Title: Protein abundance in mock-infected and SARS-CoV-2-infected Vero E6 African green monkey kidney cells (1 to 239 of 2392)

Vero E6 cells are an epithelial line from African green monkey kidney, widely used to grow SARS-CoV-2 because they support efficient viral replication. Here cells were either mock-infected or infected with SARS-CoV-2, then given vehicle, the calpain and cathepsin inhibitor calpeptin, or camostat, an inhibitor of host serine proteases such as TMPRSS2, from 12 h after infection, and lysed at 24 h. Proteins were labelled with isobaric tags before trypsin digestion and measured without enrichment, so this profile reflects total cellular protein pooled across these conditions.

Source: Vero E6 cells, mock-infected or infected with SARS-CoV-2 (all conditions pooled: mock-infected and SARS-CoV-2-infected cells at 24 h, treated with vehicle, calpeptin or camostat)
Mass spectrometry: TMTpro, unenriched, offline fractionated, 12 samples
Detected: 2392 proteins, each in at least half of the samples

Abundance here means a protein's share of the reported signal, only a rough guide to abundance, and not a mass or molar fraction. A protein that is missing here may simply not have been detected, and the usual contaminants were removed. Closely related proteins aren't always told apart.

1. A0A0D9S9M0 – Actin, cytoplasmic 1: 2.1%
2. MYH9 – Myosin heavy chain 9 [A0A0D9R6E6]: 1.8%
3. PLEC – Plectin [A0A0D9R924]: 1.6%
4. HSP90AB1 – Heat shock protein 90 alpha family class B member 1 [A0A0D9RJ20]: 1.4%
5. A0A0D9SD09 – Histone H4: 1.1%
6. VIM – Vimentin [A0A0D9RJU1]: 1%
7. HSPA8 – Heat shock protein family A (Hsp70) member 8 [A0A0D9S441]: 0.88%
8. ENO1 – Enolase 1 [A0A0D9S8Q7]: 0.86%
9. HIST1H3A – Histone H3 [A0A0D9SAA1]: 0.83%
10. MSN – Moesin [A0A0D9RHQ0]: 0.8%
11. PDIA4 – Protein disulfide-isomerase A4 [A0A0D9R3W5]: 0.72%
12. HIST1H2BB – Histone H2B [A0A0D9SCL8]: 0.66%
13. TUBA1B – Tubulin alpha chain [A0A0D9R1G5]: 0.63%
14. HSPA5 – Heat shock protein family A (Hsp70) member 5 [A0A0D9RMF3]: 0.58%
15. A0A0D9RDR4 – Glyceraldehyde-3-phosphate dehydrogenase: 0.57%
16. EEF2 – Eukaryotic translation elongation factor 2 [A0A0D9REP7]: 0.55%
17. HIST1H1D – Histone cluster 1 H1 family member d [A0A0D9SCL1]: 0.49%
18. A0A0D9SBD1 – Pyruvate kinase: 0.49%
19. CLTC – Clathrin heavy chain [A0A0D9R0N5]: 0.49%
20. HIST1H1B – Histone cluster 1 H1 family member b [A0A0D9SCJ9]: 0.46%
21. PDIA3 – Protein disulfide-isomerase [A0A0D9RAM8]: 0.44%
22. A0A0D9RI07 – Annexin: 0.44%
23. HSPD1 – Heat shock protein family D (Hsp60) member 1 [A0A0D9RG93]: 0.42%
24. HSP90B1 – Heat shock protein 90 beta family member 1 [A0A0D9S294]: 0.42%
25. VCP – Valosin containing protein [A0A0D9RD03]: 0.41%
26. AKR1B1 – Aldo-keto reductase family 1 member B [A0A0D9RAH5]: 0.4%
27. HNRNPA2B1 – Heterogeneous nuclear ribonucleoprotein A2/B1 [A0A0D9RNX3]: 0.4%
28. ANXA4 – Annexin [A0A0D9RRC2]: 0.39%
29. NCL – Nucleolin [A0A0D9R2V4]: 0.39%
30. SFPQ – Splicing factor proline and glutamine rich [A0A0D9S7U2]: 0.38%
31. HSPA9 – Heat shock protein family A (Hsp70) member 9 [A0A0D9RKY9]: 0.37%
32. CALM1 – Calmodulin 1 [A0A0D9S2A3]: 0.36%
33. TKT – Transketolase [A0A0D9RKT4]: 0.36%
34. FLNA – Filamin A [A0A0D9R370]: 0.36%
35. PTBP1 – Polypyrimidine tract binding protein 1 [A0A0D9RJZ5]: 0.35%
36. PRDX1 – Peroxiredoxin 1 [A0A0D9S7F9]: 0.34%
37. XRCC6 – X-ray repair cross complementing 6 [A0A0D9R0F3]: 0.34%
38. ANXA1 – Annexin [A0A0D9R740]: 0.33%
39. ATP5F1A – ATP synthase subunit alpha [A0A0D9RZE8]: 0.33%
40. DYNC1H1 – Dynein cytoplasmic 1 heavy chain 1 [A0A0D9RD14]: 0.33%
41. YWHAZ – 14_3_3 domain-containing protein [A0A0D9RHV9]: 0.33%
42. ALDOA – Fructose-bisphosphate aldolase [A0A0D9R1H5]: 0.32%
43. P4HB – Protein disulfide-isomerase [A0A0D9S4M6]: 0.32%
44. RPS7 – 40S ribosomal protein S7 [A0A0D9R3P2]: 0.31%
45. A0A0D9SA58 – Phosphoglycerate mutase: 0.31%
46. PRKDC – Protein kinase, DNA-activated, catalytic subunit [A0A0D9RQR8]: 0.27%
47. ACLY – ATP citrate lyase [A0A0D9S2A5]: 0.27%
48. A0A0D9S890 – Large ribosomal subunit protein uL5: 0.27%
49. MDH2 – Malate dehydrogenase 2 [A0A0D9RZX0]: 0.27%
50. LMNA – Lamin A/C [A0A0D9S4Z6]: 0.27%
51. A0A0D9SBN8 – S4 RNA-binding domain-containing protein: 0.26%
52. CCT2 – Chaperonin containing TCP1 subunit 2 [A0A0D9QW25]: 0.26%
53. ANXA5 – Annexin [A0A0D9QUP4]: 0.26%
54. EFHD2 – EF-hand domain family member D2 [A0A0D9S8I7]: 0.26%
55. EPRS – Glutamyl-prolyl-tRNA synthetase [A0A0D9RTB5]: 0.26%
56. EEF1A1 – Elongation factor 1-alpha [A0A0D9RNJ1]: 0.26%
57. ACTN4 – Actinin alpha 4 [A0A0D9QVJ0]: 0.25%
58. TPM1 – Tropomyosin 1 [A0A0D9RIN2]: 0.25%
59. HNRNPU – Heterogeneous nuclear ribonucleoprotein U [A0A0D9RA32]: 0.25%
60. PGK1 – Phosphoglycerate kinase [A0A0D9REC9]: 0.25%
61. A0A0D9QY94 – L-lactate dehydrogenase: 0.25%
62. EZR – Ezrin [A0A0D9RJV9]: 0.25%
63. HDLBP – High density lipoprotein binding protein [A0A0D9R0F2]: 0.25%
64. PPIA – Peptidyl-prolyl cis-trans isomerase [A0A0D9RT22]: 0.24%
65. HKDC1 – Hexokinase domain containing 1 [A0A0D9R642]: 0.24%
66. A0A0D9RNT7 – Ubiquitin-like domain-containing protein: 0.24%
67. RPL8 – Ribosomal protein L8 [A0A0D9R787]: 0.24%
68. SPTAN1 – Spectrin alpha, non-erythrocytic 1 [A0A0D9RP68]: 0.23%
69. FASN – Fatty acid synthase [A0A0D9S4U3]: 0.23%
70. PDIA6 – Protein disulfide isomerase family A member 6 [A0A0D9R4K9]: 0.22%
71. LMNB2 – Lamin B2 [A0A0D9RGH9]: 0.21%
72. GARS – Glycyl-tRNA synthetase [A0A0D9RQ19]: 0.21%
73. RPL27 – 60S ribosomal protein L27 [A0A0D9S1C8]: 0.21%
74. A0A0D9RKP7 – PPR_long domain-containing protein: 0.21%
75. TLN1 – Talin 1 [A0A0D9RDS4]: 0.21%
76. YWHAE – Tyrosine 3-monooxygenase/tryptophan 5-monooxygenase activation protein epsilon [A0A0D9RNM2]: 0.2%
77. TUBB6 – Tubulin beta chain [A0A0D9RY49]: 0.2%
78. DDX5 – DEAD-box helicase 5 [A0A0D9QVI6]: 0.2%
79. PFN1 – Profilin [A0A0D9RKH2]: 0.2%
80. G6PD – Glucose-6-phosphate 1-dehydrogenase [A0A0D9R328]: 0.2%
81. VCL – Vinculin [A0A0D9R9G7]: 0.2%
82. PABPC1 – Polyadenylate-binding protein [A0A0D9RHW7]: 0.2%
83. EIF4A1 – Eukaryotic translation initiation factor 4A1 [A0A0D9RGD1]: 0.2%
84. HNRNPK – Heterogeneous nuclear ribonucleoprotein K [A0A0D9R5A7]: 0.2%
85. HSP90AA1 – HATPase_c domain-containing protein [A0A0D9RCZ4]: 0.19%
86. SNRNP200 – Small nuclear ribonucleoprotein U5 subunit 200 [A0A0D9RXR5]: 0.19%
87. S100A6 – Protein S100 [A0A0D9S5P1]: 0.19%
88. KPNB1 – Karyopherin subunit beta 1 [A0A0D9S3K2]: 0.19%
89. RPS16 – Ribosomal protein S16 [A0A0D9QV09]: 0.19%
90. HIST3H2A – Histone H2A [A0A0D9SCL9]: 0.19%
91. TUFM – Elongation factor Tu [A0A0D9R1W7]: 0.19%
92. TALDO1 – Transaldolase [A0A0D9RE68]: 0.19%
93. HNRNPA1 – Heterogeneous nuclear ribonucleoprotein A1 [A0A0D9QZF1]: 0.19%
94. A0A0D9SD81 – Heat shock protein family A (Hsp70) member 1B: 0.19%
95. SPTBN1 – Spectrin beta chain [A0A0D9RN38]: 0.19%
96. ITGB1 – Integrin beta [A0A0D9RG78]: 0.18%
97. CANX – Calnexin [A0A0D9R7Q1]: 0.18%
98. RPS19 – Ribosomal protein S19 [A0A0D9S109]: 0.18%
99. TAGLN2 – Transgelin [A0A0D9S3W2]: 0.18%
100. RPS6 – 40S ribosomal protein S6 [A0A0D9RAL5]: 0.18%
101. HMGB2 – High mobility group box 2 [A0A0D9S252]: 0.18%
102. HIST1H2BJ – Histone H2B [A0A0D9SCK8]: 0.18%
103. A0A0D9RFF7 – 40S ribosomal protein S4: 0.18%
104. CCT4 – T-complex protein 1 subunit delta [A0A0D9RQ73]: 0.18%
105. A0A0D9RG87 – 10 kDa heat shock protein, mitochondrial: 0.18%
106. HNRNPH1 – Heterogeneous nuclear ribonucleoprotein H1 [A0A0D9R7T1]: 0.17%
107. RPS13 – Ribosomal protein S13 [A0A0D9QXK1]: 0.17%
108. ACO2 – Aconitate hydratase, mitochondrial [A0A0D9R0H6]: 0.17%
109. ATP5F1C – ATP synthase subunit gamma [A0A0D9RLW4]: 0.17%
110. RPS3 – Ribosomal protein S3 [A0A0D9QV93]: 0.17%
111. CCT3 – T-complex protein 1 subunit gamma [A0A0D9S4W9]: 0.17%
112. DPYSL3 – Dihydropyrimidinase like 3 [A0A0D9RIB0]: 0.17%
113. HSPA4 – Heat shock protein family A (Hsp70) member 4 [A0A0D9RMI8]: 0.17%
114. MAP4 – Microtubule-associated protein [A0A0D9RTU4]: 0.17%
115. A0A0D9SB72 – Large ribosomal subunit protein uL11: 0.17%
116. IARS – Isoleucyl-tRNA synthetase [A0A0D9R4H1]: 0.17%
117. A0A0D9RN36 – 60S ribosomal protein L29: 0.17%
118. GPI – Glucose-6-phosphate isomerase [A0A0D9QX89]: 0.16%
119. TPM3 – Tropomyosin 3 [A0A0D9S5H6]: 0.16%
120. KHSRP – KH-type splicing regulatory protein [A0A0D9RB84]: 0.16%
121. HINT1 – Histidine triad nucleotide binding protein 1 [A0A0D9RNF6]: 0.16%
122. BCAP31 – B cell receptor associated protein 31 [A0A0D9R3J7]: 0.16%
123. A0A0D9S602 – Ribosomal_L28e domain-containing protein: 0.16%
124. PRPF8 – Pre-mRNA processing factor 8 [A0A0D9RN81]: 0.16%
125. SUPT16H – SPT16 homolog, facilitates chromatin remodeling subunit [A0A0D9RVC3]: 0.16%
126. RPL13A – Uncharacterized protein [A0A0D9SCH7]: 0.16%
127. XRCC5 – X-ray repair cross-complementing protein 5 [A0A0D9R9Q4]: 0.15%
128. A0A0D9S9U1 – Ribosomal_L7Ae domain-containing protein: 0.15%
129. LMNB1 – Lamin B1 [A0A0D9RPS0]: 0.15%
130. TUBB – Tubulin beta chain [A0A0D9R7E7]: 0.15%
131. HNRNPC – Heterogeneous nuclear ribonucleoprotein C (C1/C2) [A0A0D9RVK4]: 0.15%
132. MCM4 – DNA helicase [A0A0D9RQN8]: 0.15%
133. MYOF – Myoferlin [A0A0D9R1V5]: 0.15%
134. SERBP1 – SERPINE1 mRNA binding protein 1 [A0A0D9S713]: 0.15%
135. EEF1D – Elongation factor 1-delta [A0A0D9R9G1]: 0.15%
136. RPS3A – 40S ribosomal protein S3a [A0A0D9S1G6]: 0.15%
137. NAP1L1 – Nucleosome assembly protein 1 like 1 [A0A0D9QVJ9]: 0.15%
138. CDC37 – Cell division cycle 37 [A0A0D9R4G5]: 0.15%
139. A0A0D9RMB4 – Large ribosomal subunit protein uL30: 0.15%
140. CKAP4 – Cytoskeleton associated protein 4 [A0A0D9S2I7]: 0.15%
141. FLNB – Filamin B [A0A0D9RIF8]: 0.15%
142. PDAP1 – PP28 domain-containing protein [A0A0D9RYX4]: 0.15%
143. RAN – GTP-binding nuclear protein Ran [A0A0D9S5I4]: 0.15%
144. A0A0D9S9I8 – 60S ribosomal protein L13: 0.15%
145. CCT7 – T-complex protein 1 subunit eta [A0A0D9RS82]: 0.14%
146. EEF1G – Eukaryotic translation elongation factor 1 gamma [A0A0D9R2K9]: 0.14%
147. HNRNPA3 – Heterogeneous nuclear ribonucleoprotein A3 [A0A0D9RPE9]: 0.14%
148. A0A0D9SAF6 – ADF-H domain-containing protein: 0.14%
149. MCM3 – DNA helicase [A0A0D9RKU0]: 0.14%
150. ACTN1 – Actinin alpha 1 [A0A0D9RKZ5]: 0.14%
151. STAT1 – Signal transducer and activator of transcription [A0A0D9RIE1]: 0.14%
152. TUBB4B – Tubulin beta chain [A0A0D9RVN0]: 0.14%
153. A0A0D9RMR7 – Pyruvate kinase: 0.14%
154. LONP1 – Lon protease homolog, mitochondrial [A0A0D9RC15]: 0.14%
155. UCHL1 – Ubiquitin carboxyl-terminal hydrolase [A0A0D9RWY0]: 0.14%
156. CTTN – Cortactin [A0A0D9RAH6]: 0.14%
157. A0A0D9SAB7 – Ribosomal_L18_c domain-containing protein: 0.14%
158. PDCD6IP – BRO1 domain-containing protein [A0A0D9RAF7]: 0.14%
159. AKR1C3 – Aldo-keto reductase family 1 member C3 [A0A0D9RN32]: 0.13%
160. COPA – Coatomer subunit alpha [A0A0D9S3P5]: 0.13%
161. RPN1 – Dolichyl-diphosphooligosaccharide--protein glycosyltransferase subunit 1 [A0A0D9R8E0]: 0.13%
162. PHB2 – Prohibitin [A0A0D9RCP4]: 0.13%
163. TPI1 – Triosephosphate isomerase [A0A0D9RCV3]: 0.13%
164. NME2 – Nucleoside diphosphate kinase [A0A0D9QZN3]: 0.13%
165. GDI2 – Rab GDP dissociation inhibitor [A0A0D9RMH4]: 0.13%
166. ATP5F1B – ATP synthase subunit beta [A0A0D9QYB1]: 0.13%
167. CLTB – Clathrin light chain [A0A0D9RAG9]: 0.13%
168. ELAVL1 – ELAV-like protein [A0A0D9R723]: 0.13%
169. EIF3A – Eukaryotic translation initiation factor 3 subunit A [A0A0D9QXL4]: 0.13%
170. A0A0D9R6H5 – Small ribosomal subunit protein uS8: 0.13%
171. A0A0D9SEF0 – Ribosomal_L18e/L15P domain-containing protein: 0.13%
172. RPS11 – Ribosomal protein S11 [A0A0D9S3T6]: 0.13%
173. SLC25A5 – Solute carrier family 25 member 5 [A0A0D9S0H6]: 0.13%
174. STIP1 – Stress induced phosphoprotein 1 [A0A0D9R3L1]: 0.13%
175. H1F0 – H1 histone family member 0 [A0A0D9SD49]: 0.13%
176. CAST – Calpastatin [A0A0D9RPB8]: 0.13%
177. RPL18A – 60S ribosomal protein L18a [A0A0D9QZI9]: 0.13%
178. A0A0D9SDL6 – Small ribosomal subunit protein eS17: 0.12%
179. CLIC4 – Chloride intracellular channel protein [A0A0D9S873]: 0.12%
180. TCP1 – T-complex 1 [A0A0D9RJC0]: 0.12%
181. IMPDH – Inosine-5-monophosphate dehydrogenase [A0A0D9RRV1]: 0.12%
182. MCM2 – DNA helicase [A0A0D9R7Y0]: 0.12%
183. CCT6A – Chaperonin containing TCP1 subunit 6A [A0A0D9RUB7]: 0.12%
184. RPSA – 40S ribosomal protein SA [A0A0D9SA22]: 0.12%
185. HADHA – Hydroxyacyl-CoA dehydrogenase trifunctional multienzyme complex subunit alpha [A0A0D9R8Q2]: 0.12%
186. HNRNPD – Heterogeneous nuclear ribonucleoprotein D [A0A0D9QWR4]: 0.12%
187. HNRNPM – Heterogeneous nuclear ribonucleoprotein M [A0A0D9R6L1]: 0.12%
188. A0A0D9SBL4 – S10_plectin domain-containing protein: 0.12%
189. NUMA1 – Nuclear mitotic apparatus protein 1 [A0A0D9QW17]: 0.12%
190. MYO1B – Myosin IB [A0A0D9RI00]: 0.12%
191. EIF3B – Eukaryotic translation initiation factor 3 subunit B [A0A0D9RYD0]: 0.12%
192. DDX17 – DEAD-box helicase 17 [A0A0D9R2U6]: 0.12%
193. SYNE2 – Spectrin repeat containing nuclear envelope protein 2 [A0A0D9RN25]: 0.12%
194. MYO1C – Myosin IC [A0A0D9RNK4]: 0.12%
195. A0A0D9S3C9 – Ribosomal protein L19: 0.12%
196. RPL10L – Ribosomal protein L10 like [A0A0D9SDH3]: 0.11%
197. NPM1 – Nucleophosmin 1 [A0A0D9RBD8]: 0.11%
198. A0A0D9QWP9 – Ribosomal_L18e/L15P domain-containing protein: 0.11%
199. CYP3A5 – Cytochrome P450 family 3 subfamily A member 5 [A0A0D9RYZ3]: 0.11%
200. PFKP – ATP-dependent 6-phosphofructokinase [A0A0D9RNE3]: 0.11%
201. TRAP1 – TNF receptor associated protein 1 [A0A0D9RC11]: 0.11%
202. KIF5B – Kinesin-like protein [A0A0D9RGR4]: 0.11%
203. NPEPPS – Aminopeptidase [A0A0D9S3J6]: 0.11%
204. A0A0D9SC49 – IF rod domain-containing protein: 0.11%
205. A0A0D9S3H8 – Heterogeneous nuclear ribonucleoprotein A/B: 0.11%
206. MATR3 – Matrin-3 [A0A0D9RKW3]: 0.11%
207. RARS – Arginyl-tRNA synthetase [A0A0D9RCR5]: 0.11%
208. SHMT2 – Serine hydroxymethyltransferase [A0A0D9QY12]: 0.11%
209. RPS21 – 40S ribosomal protein S21 [A0A0D9RTZ1]: 0.11%
210. VDAC1 – Non-selective voltage-gated ion channel VDAC1 [A0A0D9RMH0]: 0.11%
211. HYOU1 – Hypoxia up-regulated 1 [A0A0D9S3R1]: 0.11%
212. DDX39A – DExD-box helicase 39A [A0A0D9R1Z7]: 0.11%
213. A0A0D9RAA2 – Aldo_ket_red domain-containing protein: 0.11%
214. GOT2 – Aspartate aminotransferase [A0A0D9QXD3]: 0.11%
215. AARS – Alanyl-tRNA synthetase [A0A0D9QWS4]: 0.11%
216. MYH10 – Myosin heavy chain 10 [A0A0D9RDH4]: 0.11%
217. RPL14 – Ribosomal_L14e domain-containing protein [A0A0D9RWG7]: 0.11%
218. MYL12A – Myosin light chain 12A [A0A0D9RYD9]: 0.11%
219. SNX3 – Sorting nexin 3 [A0A0D9RRL9]: 0.1%
220. A0A0D9SDY5 – Large ribosomal subunit protein eL22: 0.1%
221. GCN1 – GCN1 activator of EIF2AK4 [A0A0D9S4H3]: 0.1%
222. SYNCRIP – Synaptotagmin binding cytoplasmic RNA interacting protein [A0A0D9RXQ9]: 0.1%
223. GFAP – Glial fibrillary acidic protein [A0A0D9S0P0]: 0.1%
224. ST13 – ST13 Hsp70 interacting protein [A0A0D9R0N8]: 0.1%
225. MCM6 – DNA helicase [A0A0D9RUU0]: 0.1%
226. NONO – NOPS domain-containing protein [A0A0D9RG28]: 0.1%
227. GLUD1 – ELFV_dehydrog domain-containing protein [A0A0D9RBJ0]: 0.1%
228. SERPINH1 – Serpin family H member 1 [A0A0D9QV84]: 0.1%
229. NAP1L4 – Nucleosome assembly protein 1 like 4 [A0A0D9RB24]: 0.099%
230. UGDH – UDP-glucose 6-dehydrogenase [A0A0D9RWK1]: 0.099%
231. GSTP1 – Glutathione S-transferase pi 1 [A0A0D9R8K4]: 0.098%
232. MCM7 – DNA replication licensing factor MCM7 [A0A0D9RZ28]: 0.098%
233. A0A0D9SA63 – Large ribosomal subunit protein uL29: 0.097%
234. SEPTIN2 – Septin 2 [A0A0D9R0E2]: 0.097%
235. A0A0D9SCS0 – Large ribosomal subunit protein eL33: 0.096%
236. CCT8 – Chaperonin containing TCP1 subunit 8 [A0A0D9R9Y5]: 0.096%
237. PSMC6 – Proteasome 26S subunit, ATPase 6 [A0A0D9RR51]: 0.096%
238. YBX3 – Y-box binding protein 3 [A0A0D9R8L5]: 0.096%
239. PSMA7 – Proteasome subunit alpha type [A0A0D9RT77]: 0.095%

The most abundant proteins are typical of cultured epithelial cells: cytoplasmic actin, non-muscle myosin 9, plectin, vimentin, Hsp90 and Hsp70 chaperones, core and linker histones, and glycolytic enzymes such as enolase, GAPDH and pyruvate kinase. Endoplasmic reticulum chaperones and disulfide isomerases (PDIA4, PDIA3, HSPA5, HSP90B1) also rank high. Only host proteins are listed, so viral proteins are not represented here.